Title: FACT complex subunit SSRP1-A (hmg-4) in Caenorhabditis elegans

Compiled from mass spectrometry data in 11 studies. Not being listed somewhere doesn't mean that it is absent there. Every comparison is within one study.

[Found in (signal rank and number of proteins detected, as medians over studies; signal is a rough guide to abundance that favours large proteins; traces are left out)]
- whole body: #2300 of 5100 (4 studies, 2200 to 3200)
- young adult: #2300 of 5200 (2 studies, 1900 to 2700)
- whole animal: #2500 of 5500 (2 studies, 1700 to 3200)
- L4 larva: #2800 of 6000 (1 study)
- whole organism: #2900 of 5200 (2 studies, 2900 to 3000)

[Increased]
- day 6 vs day 0, wild type [insoluble protein aggregates from Caenorhabditis elegans]: 3.5x (n=3)
- ufd-3 mutant vs wild type [whole Caenorhabditis elegans worms]: 2x (n=3)

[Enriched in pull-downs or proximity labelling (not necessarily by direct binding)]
- anti-Lys48-linked polyubiquitin IP vs anti-FLAG control IP [immunoprecipitates from wild-type Caenorhabditis elegans at day 5 of adulthood]: 8.1x (n=3)